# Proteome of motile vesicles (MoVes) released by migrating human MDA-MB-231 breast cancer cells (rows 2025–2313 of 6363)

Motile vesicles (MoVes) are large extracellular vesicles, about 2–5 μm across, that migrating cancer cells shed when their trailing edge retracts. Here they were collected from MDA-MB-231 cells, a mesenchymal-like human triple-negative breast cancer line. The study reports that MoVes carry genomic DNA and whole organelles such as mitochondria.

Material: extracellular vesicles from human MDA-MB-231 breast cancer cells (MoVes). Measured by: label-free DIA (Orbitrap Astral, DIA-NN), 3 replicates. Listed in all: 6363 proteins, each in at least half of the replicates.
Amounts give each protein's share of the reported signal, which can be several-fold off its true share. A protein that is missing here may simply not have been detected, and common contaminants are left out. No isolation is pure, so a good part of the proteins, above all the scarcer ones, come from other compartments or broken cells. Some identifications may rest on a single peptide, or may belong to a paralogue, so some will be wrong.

gene_name	protein_name	abundance (ppm)
RIPOR1	Rho family-interacting cell polarization regulator 1	51
WDR46	WD repeat-containing protein 46	51
TTLL12	Tubulin--tyrosine ligase-like protein 12	51
LSR	Lipolysis-stimulated lipoprotein receptor	51
TNPO3	Transportin-3	51
B4GALT7	Beta-1,4-galactosyltransferase 7	51
PIEZO1	Piezo-type mechanosensitive ion channel component 1	51
EIF4H	Eukaryotic translation initiation factor 4H	51
INPP5A	Inositol polyphosphate-5-phosphatase A	51
PLSCR3	Phospholipid scramblase 3	51
TNFAIP2	Tumor necrosis factor alpha-induced protein 2	51
TGOLN2	Trans-Golgi network integral membrane protein 2	51
ACSF2	Medium-chain acyl-CoA ligase ACSF2, mitochondrial	51
NANS	N-acetylneuraminate-9-phosphate synthase	50
CANT1	Soluble calcium-activated nucleotidase 1	50
XRCC5	X-ray repair cross-complementing protein 5	50
EXTL2	Exostosin-like 2	50
TRIM25	E3 ubiquitin/ISG15 ligase TRIM25	50
KCNN4	Intermediate conductance calcium-activated potassium channel protein 4	50
CSRP1	Cysteine and glycine-rich protein 1	50
ATP5IF1	ATPase inhibitor, mitochondrial	50
HSD17B8	(3R)-3-hydroxyacyl-CoA dehydrogenase	50
CYP1B1	Cytochrome P450 1B1	50
HDAC2	Histone deacetylase 2	50
MSRB2	Methionine-R-sulfoxide reductase B2, mitochondrial	50
ENO2	Gamma-enolase	50
SMDT1	Essential MCU regulator, mitochondrial	50
CYB5R1	NADH-cytochrome b5 reductase 1	50
UNG	Uracil-DNA glycosylase	50
GRN	Progranulin	50
CORO1B	Coronin-1B	50
UBR2	E3 ubiquitin-protein ligase UBR2	50
SEC61A2	Protein transport protein Sec61 subunit alpha isoform 2	50
AFDN	Afadin	50
EOGT	EGF domain-specific O-linked N-acetylglucosamine transferase	50
UBA6	Ubiquitin-like modifier-activating enzyme 6	50
F8A1	40-kDa huntingtin-associated protein	50
C1GALT1C1	C1GALT1-specific chaperone 1	49
RAD23B	UV excision repair protein RAD23 homolog B	49
REEP3	Receptor expression-enhancing protein 3	49
SNX9	Sorting nexin-9	49
PARD6B	Partitioning defective 6 homolog beta	49
UNC13D	Protein unc-13 homolog D	49
NME6	Nucleoside diphosphate kinase 6	49
CLTB	Clathrin light chain B	49
BAX	Apoptosis regulator BAX	49
ICAM2	Intercellular adhesion molecule 2	49
POR	NADPH--cytochrome P450 reductase	49
YKT6	Synaptobrevin homolog YKT6	49
MECR	Enoyl-[acyl-carrier-protein] reductase, mitochondrial	49
GUF1	Translation factor GUF1, mitochondrial	49
TAOK1	Serine/threonine-protein kinase TAO1	49
UXS1	UDP-glucuronic acid decarboxylase 1	49
COPS6	COP9 signalosome complex subunit 6	49
ADGRF1	Adhesion G-protein coupled receptor F1	49
SIDT2	SID1 transmembrane family member 2	49
RAB3GAP2	Rab3 GTPase-activating protein non-catalytic subunit	49
PTPRK	Receptor-type tyrosine-protein phosphatase kappa	49
EIF4A3	Eukaryotic initiation factor 4A-III	49
DNMBP	Dynamin-binding protein	49
MRPL27	Large ribosomal subunit protein bL27m	49
SPTBN4	Spectrin beta chain, non-erythrocytic 4	49
SLC39A13	Zinc transporter ZIP13	49
TOP3A	DNA topoisomerase 3-alpha	48
DCTN3	Dynactin subunit 3	48
ENDOG	Endonuclease G, mitochondrial	48
TMEM123	Porimin	48
GNAI1	Guanine nucleotide-binding protein G(i) subunit alpha-1	48
VAMP8	Vesicle-associated membrane protein 8	48
CARHSP1	Calcium-regulated heat-stable protein 1	48
ITGB6	Integrin beta-6	48
SORD	Sorbitol dehydrogenase	48
OSGEPL1	tRNA N6-adenosine threonylcarbamoyltransferase, mitochondrial	48
SLC4A7	Sodium bicarbonate cotransporter 3	48
TGFBR2	TGF-beta receptor type-2	48
PBDC1	Protein PBDC1	48
PFAS	Phosphoribosylformylglycinamidine synthase	48
PLA2G7	Platelet-activating factor acetylhydrolase	48
PSMD9	26S proteasome non-ATPase regulatory subunit 9	48
BNIP3	BCL2/adenovirus E1B 19 kDa protein-interacting protein 3	48
TMUB2	Transmembrane and ubiquitin-like domain-containing protein 2	48
CDC42BPA	Serine/threonine-protein kinase MRCK alpha	48
GSDME	Gasdermin-E	48
TAX1BP3	Tax1-binding protein 3	48
OGFR	Opioid growth factor receptor	48
CHMP6	Charged multivesicular body protein 6	48
ISCA2	Iron-sulfur cluster assembly 2 homolog, mitochondrial	48
ISCA1	Iron-sulfur cluster assembly 1 homolog, mitochondrial	48
CRELD1	Protein disulfide isomerase CRELD1	48
EXOG	Nuclease EXOG, mitochondrial	48
ALAD	Delta-aminolevulinic acid dehydratase	47
GNA15	Guanine nucleotide-binding protein subunit alpha-15	47
LAMTOR1	Ragulator complex protein LAMTOR1	47
XPO5	Exportin-5	47
DTD1	D-aminoacyl-tRNA deacylase 1	47
POLR1D	DNA-directed RNA polymerases I and III subunit RPAC2	47
SMIM7	Small integral membrane protein 7	47
PFDN5	Prefoldin subunit 5	47
CAST	Calpastatin	47
PURA	Transcriptional activator protein Pur-alpha	47
PDCD6	Programmed cell death protein 6	47
CD2AP	CD2-associated protein	47
GALNT3	Polypeptide N-acetylgalactosaminyltransferase 3	47
ERGIC2	Endoplasmic reticulum-Golgi intermediate compartment protein 2	47
TIPRL	TIP41-like protein	47
B3GAT3	Galactosylgalactosylxylosylprotein 3-beta-glucuronosyltransferase 3	47
UQCC3	Ubiquinol-cytochrome-c reductase complex assembly factor 3	47
MGME1	Mitochondrial genome maintenance exonuclease 1	47
GDI1	Rab GDP dissociation inhibitor alpha	47
PPP2R2A	Serine/threonine-protein phosphatase 2A 55 kDa regulatory subunit B alpha isoform	47
PRKAA1	5'-AMP-activated protein kinase catalytic subunit alpha-1	47
DDHD1	Phospholipase DDHD1	47
PORCN	Protein-serine O-palmitoleoyltransferase porcupine	47
XRCC6	X-ray repair cross-complementing protein 6	47
TELO2	Telomere length regulation protein TEL2 homolog	47
CNIH4	Protein cornichon homolog 4	47
SLC25A40	Mitochondrial glutathione transporter SLC25A40	47
MYO1E	Unconventional myosin-Ie	47
CTDNEP1	CTD nuclear envelope phosphatase 1	47
TXNDC15	Thioredoxin domain-containing protein 15	47
TMEM131	Transmembrane protein 131	47
MFSD8	Major facilitator superfamily domain-containing protein 8	47
AMFR	E3 ubiquitin-protein ligase AMFR	47
COL1A1	Collagen alpha-1(I) chain	47
MT-ND1	NADH-ubiquinone oxidoreductase chain 1	46
PFDN4	Prefoldin subunit 4	46
CTSC	Dipeptidyl peptidase 1	46
SLC7A2	Cationic amino acid transporter 2	46
CHST14	Carbohydrate sulfotransferase 14	46
KIDINS220	Kinase D-interacting substrate of 220 kDa	46
PEPD	Xaa-Pro dipeptidase	46
SNRPD3	Small nuclear ribonucleoprotein Sm D3	46
RAB9A	Ras-related protein Rab-9A	46
TPP2	Tripeptidyl-peptidase 2	46
HEXA	Beta-hexosaminidase subunit alpha	46
DNAJC2	DnaJ homolog subfamily C member 2	46
CDC42BPB	Serine/threonine-protein kinase MRCK beta	46
RFC1	Replication factor C subunit 1	46
GOLGA3	Golgin subfamily A member 3	46
RASEF	Ras and EF-hand domain-containing protein	46
ECM1	Extracellular matrix protein 1	46
ANKRD50	Ankyrin repeat domain-containing protein 50	46
ACSL1	Long-chain-fatty-acid--CoA ligase 1	46
CERS6	Ceramide synthase 6	46
C6orf47	Uncharacterized protein C6orf47	46
DDAH2	Putative hydrolase DDAH2	46
S100A8	Protein S100-A8	46
STK38	Serine/threonine-protein kinase 38	46
SERBP1	SERPINE1 mRNA-binding protein 1	45
RPL10	Large ribosomal subunit protein uL16	45
SNX12	Sorting nexin-12	45
GLB1	Beta-galactosidase	45
EFL1	Elongation factor-like GTPase 1	45
NEGR1	Neuronal growth regulator 1	45
GSTZ1	Maleylacetoacetate isomerase	45
PLAUR	Urokinase plasminogen activator surface receptor	45
FARSA	Phenylalanine--tRNA ligase alpha subunit	45
NUP188	Nucleoporin NUP188	45
NCS1	Neuronal calcium sensor 1	45
ATG3	Ubiquitin-like-conjugating enzyme ATG3	45
STX12	Syntaxin-12	45
VAMP2	Vesicle-associated membrane protein 2	45
NAGK	N-acetyl-D-glucosamine kinase	45
DPH5	Diphthine methyl ester synthase	45
KRT7	Keratin, type II cytoskeletal 7	45
HVCN1	Voltage-gated hydrogen channel 1	45
TMEM9B	Transmembrane protein 9B	45
ATP6V1E1	V-type proton ATPase subunit E 1	45
PDXK	Pyridoxal kinase	45
RAB11FIP5	Rab11 family-interacting protein 5	45
GPX4	Phospholipid hydroperoxide glutathione peroxidase GPX4	45
BCAM	Basal cell adhesion molecule	45
RABEP1	Rab GTPase-binding effector protein 1	45
MYG1	MYG1 exonuclease	44
CYTH1	Cytohesin-1	44
GOLM2	Protein GOLM2	44
MACROD1	ADP-ribose glycohydrolase MACROD1	44
DNAJB6	DnaJ homolog subfamily B member 6	44
ST3GAL4	CMP-N-acetylneuraminate-beta-galactosamide-alpha-2,3-sialyltransferase 4	44
ABCD4	Lysosomal cobalamin transporter ABCD4	44
ALG1	Chitobiosyldiphosphodolichol beta-mannosyltransferase	44
BAG6	Large proline-rich protein BAG6	44
VPS29	Vacuolar protein sorting-associated protein 29	44
PIGW	Glucosaminyl-phosphatidylinositol-acyltransferase PIGW	44
RUSF1	RUS family member 1	44
ODR4	Protein odr-4 homolog	44
BACE1	Beta-secretase 1	44
GMPS	GMP synthase [glutamine-hydrolyzing]	44
NUP155	Nuclear pore complex protein Nup155	44
NEK7	Serine/threonine-protein kinase Nek7	44
POTEI	POTE ankyrin domain family member I	44
CNTNAP1	Contactin-associated protein 1	44
BPHL	Serine hydrolase BPHL	44
CTSL	Procathepsin L	44
PRKCD	Protein kinase C delta type	44
SSR3	Translocon-associated protein subunit gamma	44
DERL2	Derlin-2	44
DOCK1	Dedicator of cytokinesis protein 1	44
CARM1	Histone-arginine methyltransferase CARM1	44
RNF20	E3 ubiquitin-protein ligase BRE1A	44
CPS1	Carbamoyl-phosphate synthase [ammonia], mitochondrial	44
ATF6B	Cyclic AMP-dependent transcription factor ATF-6 beta	44
NUDT3	Diphosphoinositol polyphosphate phosphohydrolase 1	43
HYI	Putative hydroxypyruvate isomerase	43
ADSL	Adenylosuccinate lyase	43
CARD19	Caspase recruitment domain-containing protein 19	43
COQ3	Ubiquinone biosynthesis O-methyltransferase, mitochondrial	43
RPS10	Small ribosomal subunit protein eS10	43
PNPO	Pyridoxine-5'-phosphate oxidase	43
PFKL	ATP-dependent 6-phosphofructokinase, liver type	43
LAMA5	Laminin subunit alpha-5	43
PAIP1	Polyadenylate-binding protein-interacting protein 1	43
STX8	Syntaxin-8	43
LRRC57	Leucine-rich repeat-containing protein 57	43
UQCC4	Ubiquinol-cytochrome c reductase complex assembly factor 4	43
PARS2	Probable proline--tRNA ligase, mitochondrial	43
PPP3R1	Calcineurin subunit B type 1	43
TSC2	Tuberin	43
AIFM2	Ferroptosis suppressor protein 1	43
USP5	Ubiquitin carboxyl-terminal hydrolase 5	43
TOMM5	Mitochondrial import receptor subunit TOM5 homolog	43
CTBP2	C-terminal-binding protein 2	43
NIT1	Deaminated glutathione amidase	43
PIP5K1A	Phosphatidylinositol 4-phosphate 5-kinase type-1 alpha	43
KIFBP	KIF-binding protein	43
GSPT1	Eukaryotic peptide chain release factor GTP-binding subunit ERF3A	43
SRC	Proto-oncogene tyrosine-protein kinase Src	43
CYBA	Cytochrome b-245 light chain	43
GPR108	Protein GPR108	43
TPP1	Tripeptidyl-peptidase 1	43
NARS2	Asparaginyl-tRNA synthetase	43
CDC23	Cell division cycle protein 23 homolog	43
B3GALT6	Beta-1,3-galactosyltransferase 6	43
NEU1	Sialidase-1	43
LSM3	U6 snRNA-associated Sm-like protein LSm3	43
CNN2	Calponin-2	43
ERBB2	Receptor tyrosine-protein kinase erbB-2	42
MAGOHB	Protein mago nashi homolog 2	42
IFIT3	Interferon-induced protein with tetratricopeptide repeats 3	42
ATP11B	Phospholipid-transporting ATPase IF	42
WASHC4	WASH complex subunit 4	42
SNAP29	Synaptosomal-associated protein 29	42
DCTN2	Dynactin subunit 2	42
PBK	Lymphokine-activated killer T-cell-originated protein kinase	42
PSME4	Proteasome activator complex subunit 4	42
CDC123	Translation initiation factor eIF2 assembly protein	42
TMEM185B	Transmembrane protein 185B	42
NPRL3	GATOR1 complex protein NPRL3	42
MAL2	Protein MAL2	42
DNAJB1	DnaJ homolog subfamily B member 1	42
SEMA7A	Semaphorin-7A	42
EXOC2	Exocyst complex component 2	42
FAM8A1	Protein FAM8A1	42
FADS1	Acyl-CoA (8-3)-desaturase	42
ILF2	Interleukin enhancer-binding factor 2	42
TMEM35B	Transmembrane protein 35B	42
PDK3	[Pyruvate dehydrogenase (acetyl-transferring)] kinase isozyme 3, mitochondrial	42
FIS1	Mitochondrial fission 1 protein	42
EDEM3	ER degradation-enhancing alpha-mannosidase-like protein 3	42
GTPBP3	5-taurinomethyluridine-[tRNA] synthase subunit GTPB3, mitochondrial	42
POLG	DNA polymerase subunit gamma-1	42
SLC20A2	Sodium-dependent phosphate transporter 2	42
NEMP1	Nuclear envelope integral membrane protein 1	42
USO1	General vesicular transport factor p115	42
OSTM1	Osteopetrosis-associated transmembrane protein 1	42
NHERF2	Na(+)/H(+) exchange regulatory cofactor NHE-RF2	42
TUBG1	Tubulin gamma-1 chain	42
ECPAS	Proteasome adapter and scaffold protein ECM29	42
EFTUD2	116 kDa U5 small nuclear ribonucleoprotein component	42
STUB1	E3 ubiquitin-protein ligase CHIP	41
PKN2	Serine/threonine-protein kinase N2	41
ERCC6L	DNA excision repair protein ERCC-6-like	41
RPL17	Large ribosomal subunit protein uL22	41
PRPSAP2	Phosphoribosyl pyrophosphate synthase-associated protein 2	41
VARS2	Valine--tRNA ligase, mitochondrial	41
MRRF	Ribosome-recycling factor, mitochondrial	41
GET1	Guided entry of tail-anchored proteins factor 1	41
HRH1	Histamine H1 receptor	41
ELOC	Elongin-C	41
TCTN1	Tectonic-1	41
TMEM161B	Transmembrane protein 161B	41
CSNK2A2	Casein kinase II subunit alpha'	41
SF3B3	Splicing factor 3B subunit 3	41
CCAR2	Cell cycle and apoptosis regulator protein 2	41
PI4KA	Phosphatidylinositol 4-kinase alpha	41
TRNT1	CCA tRNA nucleotidyltransferase 1, mitochondrial	41
IDI1	Isopentenyl-diphosphate Delta-isomerase 1	41
TEX264	Testis-expressed protein 264	41
EIF3G	Eukaryotic translation initiation factor 3 subunit G	41